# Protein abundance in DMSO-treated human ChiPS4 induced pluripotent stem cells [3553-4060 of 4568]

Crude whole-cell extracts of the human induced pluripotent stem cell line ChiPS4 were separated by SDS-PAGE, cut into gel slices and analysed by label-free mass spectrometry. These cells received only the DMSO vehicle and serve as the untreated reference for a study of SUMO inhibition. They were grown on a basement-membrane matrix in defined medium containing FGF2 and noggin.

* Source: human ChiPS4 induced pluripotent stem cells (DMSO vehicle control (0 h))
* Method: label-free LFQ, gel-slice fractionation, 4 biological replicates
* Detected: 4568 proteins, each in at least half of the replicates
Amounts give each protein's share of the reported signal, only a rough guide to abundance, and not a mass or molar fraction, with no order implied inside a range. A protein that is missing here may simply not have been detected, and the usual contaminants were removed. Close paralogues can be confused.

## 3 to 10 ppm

* AAMDC
* ABHD14B
* ABL1
* ACAP2
* ACSF3
* ACSL4
* ACTR1B
* ACYP1
* AGPAT1
* AGTRAP
* AKAP17A
* AKAP8L
* ANKHD1
* ANKRD28
* ANO6
* AP1G2
* AP3S2
* ARAP3
* ARHGAP4
* ARHGEF1
* ARHGEF5
* ARID1B
* ARMCX3
* ATAD3B
* ATG16L1
* ATP11C
* ATP1A3
* ATP2C1
* ATR
* AUH
* BCL10
* BCL2L1
* BCL9
* BCL9L
* BET1
* BIN1
* BNIP1
* BNIP2
* BRAT1
* C12orf57
* C1GALT1C1
* C1orf122
* C5orf22
* CABIN1
* CACUL1
* CAMKV
* CAMSAP1
* CAND2
* CARNMT1
* CARS2
* CASC3
* CASTOR2
* CCDC27
* CCDC88C
* CCDC9
* CCDC97
* CCN1
* CD63
* CD74
* CDCA3
* CDK13
* CEP41
* CEP85
* CETN3
* CFL2
* CGAS
* CHST14
* CIAO2A
* CKS1B
* CLIP1
* CLPB
* CNOT10
* COA4
* COA7
* COG1
* COG7
* COL26A1
* COLGALT1
* COMMD4
* COQ7
* CORO2A
* COX6B1
* CPPED1
* CREBBP
* CRIPTO/CRIPTO3
* CRLF3
* CRYM
* CTDSPL2
* CTSA
* CYFIP2
* DAPK1
* DAXX
* DBR1
* DCK
* DDX28
* DECR2
* DERPC
* DHDDS
* DHRS11
* DHX33
* DLG1
* DNAJB5
* DOCK1
* DOHH
* DPH1
* DPPA2
* DPY30
* DPYSL4
* DUSP12
* DUSP3
* DYM
* DZIP3
* ECE1
* ECSIT
* EEF2K
* EHBP1
* EIF2D
* EIPR1
* EMSY
* EPHA1
* EPHB4
* ERGIC2
* ERMP1
* ESPL1
* EXD2
* EXOSC1
* EXOSC5
* FADS3
* FAHD1
* FAM83H
* FAR1
* FAT1
* FBXL12
* FGD6
* FHIP1A
* FHL2
* FLYWCH2
* FMR1
* FN3KRP
* FZD7
* GAL
* GALT
* GATB
* GCLM
* GDF3
* GFM2
* GGA3
* GGPS1
* GINS2
* GNG12
* GNS
* GOLGA7
* GPATCH8
* GPN3
* GRAMD1A
* GRPEL2
* GTF2H4
* GTF3C2
* GTSE1
* HARS2
* HAUS1
* HAUS7
* HCCS
* HDAC3
* HDDC3
* HEATR3
* HEATR5B
* HERC4
* HIKESHI
* HMCES
* HMG20B
* HMGCR
* HMGN5
* HP1BP3
* HSD11B2
* HSPA4L
* ID1
* IDH3G
* IFT25
* IMPACT
* INO80C
* INPP5B
* INTS12
* INTS2
* IQGAP3
* IRF2BP1
* ISG15
* ISG20L2
* KDM5C/KDM5D
* KGD4
* KIAA1671
* KIF1B
* KIF1C
* KIF3C
* KLHDC4
* KNSTRN
* LACTB
* LACTB2
* LAMP2
* LAMTOR5
* LANCL2
* LARP7
* LCK
* LCP1
* LGALS3
* LGALSL
* LIAS
* LIMD2
* LPCAT3
* LRRC1
* LRRC20
* LRRC57
* LXN
* MAEA
* MAGED4
* MALSU1
* MAP3K7
* MAPK9
* MB21D2
* MCRIP2
* ME1
* MEAF6
* MED16
* MED20
* MED22
* MEMO1
* MEPCE
* METTL16
* METTL26
* METTL5
* MEX3C/MEX3B
* MFN2
* MGMT
* MID1
* MID1IP1
* MIS18BP1
* MNAT1
* MRPL18
* MRPS11
* MRPS12
* MRPS24
* MRPS33
* MRRF
* MTFP1
* MTMR2
* MTMR9
* MYD88
* N4BP2
* NAA16
* NADK
* NAPRT
* NARS2
* NBEAL2
* NCEH1
* NCK2
* NCOR1
* NDUFA11
* NDUFA7
* NDUFAB1
* NDUFC2/NDUFC2-KCTD14
* NDUFS4
* NDUFS5
* NDUFS6
* NECAP1
* NECAP2
* NEDD1
* NEK9
* NELFCD
* NEPRO
* NEU1
* NFRKB
* NHLRC2
* NIBAN1
* NID2
* NIPSNAP2
* NOCT
* NR2C2AP
* NRBF2
* NSD1
* NSMCE4A
* NUMB
* OBSL1
* OPLAH
* ORMDL3
* OS9
* OTULIN
* PANK2
* PARG
* PARP2
* PARS2
* PATL1
* PAXBP1
* PBK
* PBX1
* PCGF6
* PDE6D
* PEX1
* PEX16
* PGGT1B
* PHF23
* PHF8
* PHLDB1
* PHLPP1
* PHRF1
* PHYH
* PI4K2A
* PI4KA
* PIAS2
* PKN2
* PKP4
* PLEKHF1
* PLSCR1
* PLXNB2
* PML
* PMS1
* PNISR
* PNPO
* POLG
* POLR2K
* POLR2L
* POLR3D
* POMK
* POP7
* PPIC
* PPIE
* PPM1F
* PPP1R18
* PPP4R1
* PRC1
* PRCC
* PRKAA1
* PRKAB1
* PRKCD
* PROM1
* PRR36
* PTDSS2
* PTP4A2
* PTPN13
* PWWP2A
* RAB25
* RAB31
* RAB33B/RAB33A
* RAB39B
* RAB6B
* RABL3
* RABL6
* RAD51
* RAMAC/RAMACL
* RAP1GAP2
* RAP1GDS1
* RASAL2
* RB1
* RCC1L
* RETSAT
* RICTOR
* RIOK1
* RMI2
* RNASEH2C
* RNASET2
* RNF138
* RNF220
* ROBO1
* RP2
* RPP14
* RPP25L
* RREB1
* RTF2
* RTL8C/RTL8B
* RWDD4
* SACS
* SAP30
* SAR1B
* SCRN2
* SCYL2
* SDF2
* SDF2L1
* SDR39U1
* SEC61A2
* SELENBP1
* SELENOK
* SENP3
* SEPHS2
* SERPINF1
* SETD2
* SHROOM2
* SIPA1L1
* SKA1
* SLC12A4
* SLC12A9
* SLC25A17
* SLC30A7
* SLC30A9
* SLC35B2
* SLC4A2
* SMAP
* SMG5
* SMG6
* SMG7
* SNF8
* SNX18
* SP1
* SPC25
* SPDL1
* SPECC1
* SPG21
* SPINT2
* SPTBN2
* SRC
* SRSF4
* SSBP3/SSBP2
* SSR3
* STAG1
* STAM2
* STAMBP
* STAT2
* STAT5B/STAT5A
* STAT6
* STK10
* STK3
* STK4
* STX10
* STX17
* STXBP1
* SUDS3
* SVIL
* SYNGR2
* TAF1/TAF1L
* TAF5
* TAOK1
* TASOR
* TATDN1
* TBC1D17
* TBC1D9B
* TBL2
* TCEAL4
* TCF25
* TFAP4
* TFIP11
* TGS1
* THAP11
* THBS1
* TIMM21
* TIMM9
* TIPIN
* TLK1
* TMED1
* TMED3
* TMEM106B
* TMEM11
* TMEM177
* TMEM256
* TMEM30A
* TMEM70
* TMUB1
* TNFRSF8
* TNRC6B
* TOR1A
* TOR1B
* TP53BP2
* TP53I3
* TRAFD1
* TRAPPC1
* TRAPPC4
* TRIO
* TRIR
* TRMT11
* TSPYL5
* TSSC4
* TTC5
* TUBGCP3
* TUBGCP6
* TUT7
* TXNL4A
* UBAC2
* UBE2H
* UBE2R2
* UBE3C
* UBN2
* UBP1
* UBR1
* UFC1
* UNC119B
* UNC13B
* UQCR10
* USP25
* USP34
* USP47
* UXT
* VMA12
* VMA21
* VMP1
* VWA5A
* WDR7
* WFS1
* WIZ
* WRNIP1
* XIAP
* YRDC
* ZC2HC1A
* ZC3H7B
* ZCCHC3
* ZCCHC9
* ZFAND5
* ZNF318
* ZNF593
* ZNF830
* ZNF93
* ZSCAN10